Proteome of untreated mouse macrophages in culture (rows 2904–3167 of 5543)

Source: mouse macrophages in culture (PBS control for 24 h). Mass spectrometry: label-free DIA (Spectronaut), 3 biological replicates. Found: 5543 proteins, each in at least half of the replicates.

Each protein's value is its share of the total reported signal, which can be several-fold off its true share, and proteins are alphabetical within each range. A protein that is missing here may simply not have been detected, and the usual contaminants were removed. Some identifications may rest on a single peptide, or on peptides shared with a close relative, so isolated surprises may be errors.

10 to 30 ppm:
Abcb6 (ATP-binding cassette sub-family B member 6); Abi3 (ABI gene family member 3); Acox1 (Peroxisomal acyl-coenzyme A oxidase 1); Acp6 (Lysophosphatidic acid phosphatase type 6); Adam15 (Disintegrin and metalloproteinase domain-containing protein 15); Agpat1 (1-acyl-sn-glycerol-3-phosphate acyltransferase alpha); Ak4 (Adenylate kinase 4, mitochondrial); Akr1e2 (1,5-anhydro-D-fructose reductase); Akr7a2 (Aflatoxin B1 aldehyde reductase member 2); Aldh6a1 (Methylmalonate-semialdehyde/malonate-semialdehyde dehydrogenase [acylating], mitochondrial); Anapc1 (Anaphase-promoting complex subunit 1); Anks1a (Ankyrin repeat and SAM domain-containing protein 1A); Apip (Methylthioribulose-1-phosphate dehydratase); Aqr (RNA helicase aquarius); Arfgap3 (ADP-ribosylation factor GTPase-activating protein 3); Arhgap10 (Rho GTPase-activating protein 10); Arsa (Arylsulfatase A); Atp5f1e (ATP synthase F(1) complex subunit epsilon, mitochondrial); Bacc1 (BPTF-associated chromatin complex component 1); Bag3 (BAG family molecular chaperone regulator 3); Bcl10 (B-cell lymphoma/leukemia 10); Bcl7c/Bcl7b/Bcl7a (B-cell CLL/lymphoma 7 protein family member C); Bles03 (UPF0696 protein C11orf68 homolog); Bmp2k (BMP-2-inducible protein kinase); Bri3bp (BRI3-binding protein); Brix1 (Ribosome biogenesis protein BRX1 homolog).
Bst2 (Bone marrow stromal antigen 2); Btf3l4 (Transcription factor BTF3 homolog 4); Bysl (Bystin); Cc2d1b (Coiled-coil and C2 domain-containing protein 1B); Ccdc6 (Coiled-coil domain-containing protein 6); Cd109 (CD109 antigen); Cdc123 (Translation initiation factor eIF2 assembly protein); Cdk9 (Cyclin-dependent kinase 9); Cep170 (Centrosomal protein of 170 kDa); Chchd4 (Mitochondrial intermembrane space import and assembly protein 40); Chmp7 (Charged multivesicular body protein 7); Ciao2a (Cytosolic iron-sulfur assembly component 2A); Ciao2b (Cytosolic iron-sulfur assembly component 2B); Cip2a (Protein CIP2A); Cirbp (Cold-inducible RNA-binding protein); Clptm1l (Lipid scramblase CLPTM1L); Cmpk2 (UMP-CMP kinase 2, mitochondrial); Cnot3 (CCR4-NOT transcription complex subunit 3); Coq5 (2-methoxy-6-polyprenyl-1,4-benzoquinol methylase, mitochondrial); Coq8b (Atypical kinase COQ8B, mitochondrial); Crlf3 (Cytokine receptor-like factor 3); Ctps1 (CTP synthase 1); Cttnbp2nl (CTTNBP2 N-terminal-like protein); Cwc15 (Spliceosome-associated protein CWC15 homolog); Cyp2a5 (Cytochrome P450 2A5); D17h6s53e (Uncharacterized protein C6orf47 homolog).
Dbr1 (Lariat debranching enzyme); Dck (Deoxycytidine kinase); Ddah2 (Putative hydrolase DDAH2); Ddrgk1 (DDRGK domain-containing protein 1); Ddx3y (ATP-dependent RNA helicase DDX3Y); Dhrs13 (Dehydrogenase/reductase SDR family member 13); Dnajc16 (DnaJ homolog subfamily C member 16); Dnajc19 (Mitochondrial import inner membrane translocase subunit TIM14); Dohh (Deoxyhypusine hydroxylase); Dpm3 (Dolichol-phosphate mannosyltransferase subunit 3); Dpp9 (Dipeptidyl peptidase 9); Dtd2 (D-aminoacyl-tRNA deacylase 2); Eif2ak2 (Interferon-induced, double-stranded RNA-activated protein kinase); Eif2b2 (Translation initiation factor eIF2B subunit beta); Elac2 (Zinc phosphodiesterase ELAC protein 2); Elp5 (Elongator complex protein 5); Eml1 (Echinoderm microtubule-associated protein-like 1); Ergic2 (Endoplasmic reticulum-Golgi intermediate compartment protein 2); Espl1 (Separin); Exoc6 (Exocyst complex component 6); Exosc3 (Exosome complex component RRP40); Fads1 (Acyl-CoA (8-3)-desaturase); Faim (Fas apoptotic inhibitory molecule 1); Fdxr (NADPH:adrenodoxin oxidoreductase, mitochondrial); Fnta (Protein farnesyltransferase/geranylgeranyltransferase type-1 subunit alpha); Fxn (Frataxin, mitochondrial).
Galm (Galactose mutarotase); Gbp3 (Guanylate-binding protein 3); Gfer (FAD-linked sulfhydryl oxidase ALR); Git1 (ARF GTPase-activating protein GIT1); Gk (Glycerol kinase); Glt8d1 (Glycosyltransferase 8 domain-containing protein 1); Golga7 (Golgin subfamily A member 7); Gphn (Gephyrin); Gstt1 (Glutathione S-transferase theta-1); Gtf3c4 (General transcription factor 3C polypeptide 4); Hagh (Hydroxyacylglutathione hydrolase, mitochondrial); Heatr5b (HEAT repeat-containing protein 5B); Hectd1 (E3 ubiquitin-protein ligase HECTD1); Hsd17b8 ((3R)-3-hydroxyacyl-CoA dehydrogenase); Ifi35 (Interferon-induced 35 kDa protein homolog); Impdh1 (Inosine-5'-monophosphate dehydrogenase 1); Ints11 (Integrator complex subunit 11); Ist1 (IST1 homolog); Isy1 (Pre-mRNA-splicing factor ISY1 homolog); Itpr2 (Inositol 1,4,5-trisphosphate-gated calcium channel ITPR2); Kdm3b (Lysine-specific demethylase 3B); Kdm5a (Lysine-specific demethylase 5A); Kif21b (Kinesin-like protein KIF21B); Kras (GTPase KRas); Lin7c (Protein lin-7 homolog C); Lipe (Hormone-sensitive lipase).
Lmf2 (Lipase maturation factor 2); Lrch3 (DISP complex protein LRCH3); Lrp1b (Low-density lipoprotein receptor-related protein 1B); Lyar (Cell growth-regulating nucleolar protein); Lyrm4 (LYR motif-containing protein 4); Lzic (Protein LZIC); Map1lc3b (Microtubule-associated protein 1 light chain 3 beta); Map7d1 (MAP7 domain-containing protein 1); Marcksl1 (MARCKS-related protein); Mccc2 (Methylcrotonoyl-CoA carboxylase beta chain, mitochondrial); Me1 (NADP-dependent malic enzyme); Med4 (Mediator of RNA polymerase II transcription subunit 4); Mob2 (MOB kinase activator 2); Mocs2 (Molybdopterin synthase sulfur carrier subunit); Mpv17 (Mitochondrial inner membrane protein Mpv17); Mrfap1 (MORF4 family-associated protein 1); Mrpl16 (Large ribosomal subunit protein uL16m); Mrpl21 (Large ribosomal subunit protein bL21m); Mrpl28 (Large ribosomal subunit protein bL28m); Mrpl45 (Large ribosomal subunit protein mL45); Mrpl53 (Large ribosomal subunit protein mL53); Mrps14 (Small ribosomal subunit protein uS14m); Mrps25 (Small ribosomal subunit protein mS25); Msh6 (DNA mismatch repair protein Msh6); Mtch1 (Mitochondrial carrier homolog 1); Mycbp (c-Myc-binding protein).
Naa30 (N-alpha-acetyltransferase 30); Naa40 (N-alpha-acetyltransferase 40); Nadk2 (NAD kinase 2, mitochondrial); Ncaph (Condensin complex subunit 2); Ncdn (Neurochondrin); Nck1 (SH2/SH3 adapter protein Nck1); Ncoa5 (Nuclear receptor coactivator 5); Ndc1 (Nucleoporin NDC1); Ndufa7 (NADH dehydrogenase [ubiquinone] 1 alpha subcomplex subunit 7); Ndufaf4 (NADH dehydrogenase [ubiquinone] 1 alpha subcomplex assembly factor 4); Ndufs6 (NADH dehydrogenase [ubiquinone] iron-sulfur protein 6, mitochondrial); Nelfcd (Negative elongation factor D); Nlrx1 (NLR family member X1); Noc2l (Nucleolar complex protein 2 homolog); Nop10 (H/ACA ribonucleoprotein complex subunit 3); Nop9 (Nucleolar protein 9); Npl (N-acetylneuraminate lyase); Nptn (Neuroplastin); Nrp2 (Neuropilin-2); Nt5c3a (Cytosolic 5'-nucleotidase 3A); Nudt16 (U8 snoRNA-decapping enzyme); Nup35 (Nucleoporin NUP35); Nxf1 (Nuclear RNA export factor 1); Opa3 (Optic atrophy 3 protein homolog); Pak1ip1 (p21-activated protein kinase-interacting protein 1); Papss2 (Bifunctional 3'-phosphoadenosine 5'-phosphosulfate synthase 2).
Parn (Poly(A)-specific ribonuclease PARN); Pck1 (Phosphoenolpyruvate carboxykinase, cytosolic [GTP]); Pcyt2 (Ethanolamine-phosphate cytidylyltransferase); Pex5 (Peroxisomal targeting signal 1 receptor); Piezo1 (Piezo-type mechanosensitive ion channel component 1); Pigu (GPI-anchor transamidase component PIGU); Pik3c3 (Phosphatidylinositol 3-kinase catalytic subunit type 3); Pip5k1a (Phosphatidylinositol 4-phosphate 5-kinase type-1 alpha); Pip5k1c (Phosphatidylinositol 4-phosphate 5-kinase type-1 gamma); Plscr1 (Phospholipid scramblase 1); Pltp (Phospholipid transfer protein); Pml (Protein PML); Pofut2 (GDP-fucose protein O-fucosyltransferase 2); Pold2 (DNA polymerase delta subunit 2); Pole3 (DNA polymerase epsilon subunit 3); Polr2i (DNA-directed RNA polymerase II subunit RPB9); Ppa2 (Inorganic pyrophosphatase 2, mitochondrial); Ppm1a (Protein phosphatase 1A); Ppm1b (Protein phosphatase 1B); Ppp6c (Serine/threonine-protein phosphatase 6 catalytic subunit); Prune1 (Exopolyphosphatase PRUNE1); Prxl2a (Peroxiredoxin-like 2A); Psme3ip1 (PSME3-interacting protein); Psph (Phosphoserine phosphatase); Ptdss1 (Phosphatidylserine synthase 1); Ptp4a2 (Protein tyrosine phosphatase type IVA 2).
Ptpn9 (Tyrosine-protein phosphatase non-receptor type 9); Ptpre (Receptor-type tyrosine-protein phosphatase epsilon); Pts (6-pyruvoyl tetrahydrobiopterin synthase); Pycr3 (Pyrroline-5-carboxylate reductase 3); Q9CYI0 (Protein Njmu-R1); Rad50 (DNA repair protein RAD50); Rai14 (Ankycorbin); Rars2 (Probable arginine--tRNA ligase, mitochondrial); Rbks (Ribokinase); Rbm5 (RNA-binding protein 5); Rbm7 (RNA-binding protein 7); Rbmxl1 (RNA binding motif protein, X-linked-like-1); Rbx1 (E3 ubiquitin-protein ligase RBX1); Rcl1 (RNA 3'-terminal phosphate cyclase-like protein); Retsat (All-trans-retinol 13,14-reductase); Rigi (Antiviral innate immune response receptor RIG-I); Rmdn1 (Regulator of microtubule dynamics protein 1); Rnaseh2a (Ribonuclease H2 subunit A); Rnf20 (E3 ubiquitin-protein ligase BRE1A); Rock1 (Rho-associated protein kinase 1); Rrp1 (Ribosomal RNA processing protein 1 homolog A); Saal1 (Protein SAAL1); Saraf (Store-operated calcium entry-associated regulatory factor); Scamp2 (Secretory carrier-associated membrane protein 2); Sco2 (Protein SCO2 homolog, mitochondrial); Sec24a (Protein transport protein Sec24A).
Sec62 (Translocation protein SEC62); Serpinb1a (Leukocyte elastase inhibitor A); Sestd1 (SEC14 domain and spectrin repeat-containing protein 1); Sh3pxd2b (SH3 and PX domain-containing protein 2B); Siglec1 (Sialoadhesin); Sipa1l1 (Signal-induced proliferation-associated 1-like protein 1); Slc1a5 (Neutral amino acid transporter B(0)); Slc25a17 (Peroxisomal membrane protein PMP34); Slc27a1 (Long-chain fatty acid transport protein 1); Slc31a1 (High affinity copper uptake protein 1); Slc33a1 (Acetyl-coenzyme A transporter 1); Slc35b1 (Solute carrier family 35 member B1); Slc7a5 (Large neutral amino acids transporter small subunit 1); Slmap (Sarcolemmal membrane-associated protein); Stx16 (Syntaxin-16); Stx18 (Syntaxin-18); Stxbp1 (Syntaxin-binding protein 1); Syne1 (Nesprin-1); Synj1 (Synaptojanin-1); Taf9 (Transcription initiation factor TFIID subunit 9); Tbc1d10b (TBC1 domain family member 10B); Tefm (Transcription elongation factor, mitochondrial); Tex10 (Testis-expressed protein 10); Timm10b (Mitochondrial import inner membrane translocase subunit Tim10 B); Timm29 (Mitochondrial import inner membrane translocase subunit Tim29); Timm9 (Mitochondrial import inner membrane translocase subunit Tim9).
Tmbim6 (Bax inhibitor 1); Tmem135 (Transmembrane protein 135); Tmem192 (Transmembrane protein 192); Tmem9b (Transmembrane protein 9B); Tor3a (Torsin-3A); Tox4 (TOX high mobility group box family member 4); Trappc13 (Trafficking protein particle complex subunit 13); Trappc2l (Trafficking protein particle complex subunit 2-like protein); Trim21 (E3 ubiquitin-protein ligase TRIM21); Tspan14 (Tetraspanin-14); Tstd3 (Thiosulfate sulfurtransferase/rhodanese-like domain-containing protein 3); Ttn (Titin); Ttyh2 (Protein tweety homolog 2); Ubap2 (Ubiquitin-associated protein 2); Ube2e1 (Ubiquitin-conjugating enzyme E2 E1); Ube2g1 (Ubiquitin-conjugating enzyme E2 G1); Ube4a (Ubiquitin conjugation factor E4 A); Ubp1 (Upstream-binding protein 1); Ubr7 (Putative E3 ubiquitin-protein ligase UBR7); Urod (Uroporphyrinogen decarboxylase); Usp10 (Ubiquitin carboxyl-terminal hydrolase 10); Vcpip1 (Deubiquitinating protein VCPIP1); Virma (Protein virilizer homolog); Wapl (Wings apart-like protein homolog); Wdr48 (WD repeat-containing protein 48); Wfs1 (Wolframin).
Ythdf2 (YTH domain-containing family protein 2); Yy1 (Transcriptional repressor protein YY1); Zbtb7a (Zinc finger and BTB domain-containing protein 7A); Znf638 (Zinc finger protein 638).